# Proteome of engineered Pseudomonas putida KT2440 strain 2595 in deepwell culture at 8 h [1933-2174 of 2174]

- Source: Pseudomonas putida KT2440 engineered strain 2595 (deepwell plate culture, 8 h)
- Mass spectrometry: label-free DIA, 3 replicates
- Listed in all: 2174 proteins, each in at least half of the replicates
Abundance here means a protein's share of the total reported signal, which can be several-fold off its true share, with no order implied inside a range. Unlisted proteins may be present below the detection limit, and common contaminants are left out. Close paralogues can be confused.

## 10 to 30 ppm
symbol	protein name
aceK	Isocitrate dehydrogenase kinase/phosphatase
ampD	N-acetyl-anhydromuramyl-L-alanine amidase AmpD
cobB	Hydrogenobyrinate a,c-diamide synthase
exbD	Ferric siderophore transport system, inner membrane protein ExbD
maf-1	dTTP/UTP pyrophosphatase
nadA	Quinolinate synthase A
oprG	Outer membrane protein OprG
pobA	4-hydroxybenzoate hydroxylase
PP_0319	Cell division protein ZapA
PP_0375	Prolyl oligopeptidase family protein
PP_0386	Sensory box protein
PP_1128	OmpA family protein
PP_1313	Transcriptional regulator, AraC family
PP_1363	Tetratricopeptide repeat protein
PP_1504	Pilin assembly protein
PP_2340	Fe-S protein
PP_2564	Quercetin 2,3-dioxygenase
PP_2951	Transcriptional regulator, TetR family
PP_3096	Type VI secretion system baseplate subunit TssG
PP_3138	VirK domain protein
PP_3177	CdaR family transcriptional regulator
PP_3219	Alkansulfonate monooxygenase, putative
PP_3527	Transcriptional regulator, TetR family
PP_4562	Uncharacterized protein
PP_4581	Amidotransferase
PP_4585	RNA methyltransferase, TrmH family
PP_4594	Cystathionine gamma-synthase, putative
PP_4916	Esterase
PP_5257	Oxidoreductase, FAD-binding
PP_5337	Transcriptional regulator, LysR family
ureG	Urease accessory protein UreG

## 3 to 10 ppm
gene name	description
aat	Leucyl/phenylalanyl-tRNA--protein transferase
allA	Ureidoglycolate lyase
apeB	Probable M18 family aminopeptidase 2
bkdA2	2-oxoisovalerate dehydrogenase, beta subunit
bkdB	2-oxoisovalerate dehydrogenase, lipoamide acyltransferase component
catA	Catechol 1,2-dioxygenase
cdsA	Phosphatidate cytidylyltransferase
cheR3	Putative methyltransferase Cher3
cobH	Precorrin-8X methylmutase
cobL	Precorrin-6Y C5,15-methyltransferase (Decarboxylating)
cobQ	Cobyric acid synthase
copR	Transcriptional activator CopR
dadX	Alanine racemase, catabolic
ech	Enoyl-CoA hydratase/aldolase
fadB2x	3-hydroxyacyl-CoA dehydrogenase FadB2x
flhA	Flagellar biosynthetic protein FlhA
fruA	Phosphotransferase system, fructose-specific IIBC component
gcdH	Glutaryl-CoA dehydrogenase
ggt-1	Gamma-glutamyltransferase
hmgA	Homogentisate 1,2-dioxygenase
holB	DNA polymerase III, delta prime subunit
katE	Catalase
kup	Probable potassium transport system protein Kup
lctP	L-lactate transporter
lpdV	Dihydrolipoyl dehydrogenase
lysA-1	Diaminopimelate decarboxylase
moaA	GTP 3',8-cyclase
murI	Glutamate racemase
murU	N-acetylmuramate alpha-1-phosphate uridylyltransferase
nnrD	ADP-dependent (S)-NAD(P)H-hydrate dehydratase
osmC	Osmotically inducible protein OsmC
pcaT	Dicarboxylate MFS transporter
phnW	2-aminoethylphosphonate--pyruvate transaminase
phrB	Deoxyribodipyrimidine photolyase
ppiC-1	Peptidylprolyl isomerase
PP_0064	TPR domain protein
PP_0091	Lipoprotein, putative
PP_0129	GGDEF domain protein
PP_0134	BON domain-containing protein
PP_0159	CAIB/BAIF family protein
PP_0178	Efflux transporter, membrane fusion protein, putative
PP_0280	Amino acid ABC transporter, permease protein
PP_0345	Heptose kinase WapP, putative
PP_0359	Stress response kinase A
PP_0408	Hydrolase or acyltransferase
PP_0426	Membrane protein, putative
PP_0429	Oxidoreductase, short chain dehydrogenase/reductase family
PP_0439	Sporulation domain-containing protein
PP_0521	Uncharacterized protein
PP_0595	Transcriptional regulator, LysR family
PP_0621	MYND finger
PP_0696	Energy transducer TonB
PP_0790	Inner membrane protein AmpE
PP_0871	Glycine betaine/carnitine/choline ABC transporter, permease protein, putative
PP_0887	Histidine kinase
PP_0997	Sigma-54 dependent transcriptional regulator/sensory box protein
PP_1125	Helicase, putative
PP_1144	GGDEF domain protein
PP_1146	Lipoprotein
PP_1209	Cold-shock domain family protein
PP_1268	HtrA suppressor protein sohA, putative
PP_1270	Transcriptional regulator, LysR family
PP_1369	DUF2334 domain-containing protein
PP_1418	Tricarboxylate transport protein TctC, putative
PP_1458	Metabolite-proton symporter
PP_1598	Zinc metalloprotease
PP_1683	Transcriptional regulator, MarR family
PP_1725	Nucleotide pyrophosphatase
PP_1742	DUF485 domain-containing protein
PP_1761	Sensory box protein/GGDEF family protein
PP_1834	Ankyrin domain protein
PP_1843	Magnesium/cobalt transporter, MIT family
PP_1863	Transcriptional regulator, LysR family
PP_1867	Spermidine synthase
PP_1899	ExbD/TolR family protein
PP_1934	Uncharacterized protein
PP_1946	Oxidoreductase, short chain dehydrogenase/reductase family
PP_1957	Oxidoreductase, Pdr/VanB family
PP_2003	Lipoprotein
PP_2005	CN hydrolase domain-containing protein
PP_2124	Glycosyl transferase, putative
PP_2153	PilZ domain-containing protein
PP_2164	PilZ domain-containing protein
PP_2200	Damage-inducible protein DinB
PP_2275	Uncharacterized protein
PP_2348	Histidine kinase
PP_2352	Cell division protein ZapE
PP_2357	Type 1 pili protein CsuB, putative
PP_2379	Sco1/SenC family protein
PP_2390	Transcriptional regulator, LysR family
PP_2437	Acyl-CoA dehydrogenase, putative
PP_2447	Peptidase C39 family protein
PP_2552	DOPA decarboxylase
PP_2652	Hydratase/decarboxylase, putative
PP_2740	Transcriptional regulator, MerR family
PP_2841	Site-specific recombinase, phage integrase family
PP_2882	2-hydroxychromene-2-carboxylate isomerase, putative
PP_2884	Transcriptional regulator, putative
PP_2891	Acetyltransferase, GNAT family
PP_2908	Transcriptional regulator, putative
PP_2989	Oxidoreductase, short chain dehydrogenase/reductase family
PP_3033	Pyocin R2_PP, transcriptional repressor, CI/C2 family
PP_3067	PIN like domain-containing protein
PP_3102	Tsi6 domain-containing protein
PP_3133	Oxidoreductase, putative
PP_3192	YheO domain-containing protein
PP_3230	Phosphoribosyl transferase domain protein
PP_3300	Transcriptional regulator, tetR family
PP_3507	CobN protein, putative
PP_3528	ABC transporter, periplasmic substrate-binding protein, putative
PP_3534	Transcriptional regulator, LysR family
PP_3539	Transcriptional regulator, putative
PP_3563	SCP domain-containing protein
PP_3637	Sulfonate ABC transporter, ATP-binding protein, putative
PP_3926	Oxidoreductase, short-chain dehydrogenase/reductase family
PP_3927	Methyltransferase type 12
PP_3960	Transcriptional regulator, TetR family
PP_3968	Histidine kinase
PP_3989	DNA-cytosine methyltransferase
PP_3990	Membrane protein, putative
PP_4002	ATPase, AAA family
PP_4032	Outer membrane lipoprotein Blc, putative
PP_4047	DUF1911 domain-containing protein
PP_4173	Histidine kinase
PP_4177	Pirin family protein
PP_4197	Transcriptional regulator, GntR family
PP_4261	Cation-transporting P-type ATPase
PP_4286	Polysaccharide deacetylase family protein
PP_4306	S-adenosylmethionine-dependent methyltransferase domain-containing protein
PP_4311	D-amino acid dehydrogenase, small subunit, putative
PP_4331	Chemotaxis protein
PP_4345	Transcriptional regulator, GntR family
PP_4424	Transcriptional regulator, AsnC family
PP_4429	Transcriptional regulator, GntR family
PP_4497	Segregation and condensation protein B
PP_4513	Selenoprotein
PP_4528	Transcriptional regulator
PP_4580	DUF2937 family protein
PP_4584	Putative HNH nuclease YajD
PP_4586	M61 glycyl aminopeptidase
PP_4589	D-isomer specific 2-hydroxyacid dehydrogenase family protein
PP_4617	Leucine dehydrogenase
PP_4859	Transcriptional regulator, TetR family
PP_4897	N-acetylmuramoyl-L-alanine amidase
PP_4941	Uncharacterized protein
PP_4954	Uncharacterized protein
PP_4987	Chemotaxis protein, putative
PP_5019	Ribosomal RNA small subunit methyltransferase E
PP_5113	Predicted Zn-dependent peptidases
PP_5147	Hydrolase, haloacid dehalogenase-like family
PP_5209	Flagellar protein FliL
PP_5300	Transcriptional regulator, LysR family
PP_5322	Metal ion transporter, putative
PP_5344	Acetyltransferase, GNAT family
PP_5350	Transcriptional regulator, RpiR family
PP_5390	DUF2933 domain-containing protein
pqqD1	PqqA binding protein 1
priA	Primosomal protein N'
radA	DNA repair protein radA
rbsD	D-ribose pyranase
recC	RecBCD enzyme subunit RecC
recD	RecBCD enzyme subunit RecD
rhlB	ATP-dependent RNA helicase RhlB
rnpA	Ribonuclease P protein component
rppH	RNA pyrophosphohydrolase
rsmJ	Ribosomal RNA small subunit methyltransferase J
sigX	RNA polymerase sigma factor SigX
ssuE	FMN reductase (NADPH)
tatB	Sec-independent protein translocase protein TatB
thiL	Thiamine-monophosphate kinase
tolR	Biopolymer transport protein TolR
tonB	Ferric siderophore transport system, periplasmic binding protein TonB
uppS	Ditrans,polycis-undecaprenyl-diphosphate synthase ((2E,6E)-farnesyl-diphosphate specific)
waaP	Lipopolysaccharide core heptose(I) kinase
wbpV	UDP-sugar epimerase

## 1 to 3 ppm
gene	name
cycA	D-serine/D-alanine/glycine transporter
flgF	Flagellar basal-body rod protein FlgF
hutU	Urocanate hydratase
lpxH	UDP-2,3-diacylglucosamine hydrolase
mcpP	Methyl-accepting chemotaxis protein McpP
motB	Flagellar motor protein MotB
nuoN	NADH-quinone oxidoreductase subunit N
PP_0738	Conserved domain protein
PP_1202	Membrane protein, putative
PP_1517	RND efflux transporter
PP_1528	Fe-S metabolism associated domain-containing protein
PP_1712	Uncharacterized protein
PP_2002	Oxidoreductase, short chain dehydrogenase/reductase family
PP_2180	Aminotransferase, class III
PP_2216	Acyl-CoA dehydrogenase family protein
PP_2351	Acetyl-CoA synthetase, putative
PP_2368	Oxidoreductase, aldo/keto reductase family
PP_2478	Isoquinoline 1-oxidoreductase, beta subunit, putative
PP_2507	Oxidoreductase, short-chain dehydrogenase/reductase family
PP_2575	Uncharacterized protein
PP_2628	ABC transporter, ATP-binding protein
PP_2943	Cytochrome c551 peroxidase, putative
PP_3147	Periplasmic polyamine-binding protein, putative
PP_3190	Ornithine cyclodeaminase/mu-crystallin family protein
PP_3239	Tn4652, cointegrate resolution protein T, putative
PP_3402	DUF1652 domain-containing protein
PP_3694	Restriction endonuclease type IV Mrr domain-containing protein
PP_3703	Uncharacterized protein
PP_4861	Uncharacterized protein
PP_5312	SCP2 domain-containing protein
rlmF	Ribosomal RNA large subunit methyltransferase F

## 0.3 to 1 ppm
gene	protein
ahpF	Alkyl hydroperoxide reductase subunit F
cobC	Cobalamin biosynthesis protein CobC
PP_2742	(S)-ureidoglycine aminohydrolase cupin domain-containing protein
PP_3087	Excinuclease ABC, A subunit, putative
PP_3448	Bacteriophage receptor protein, putative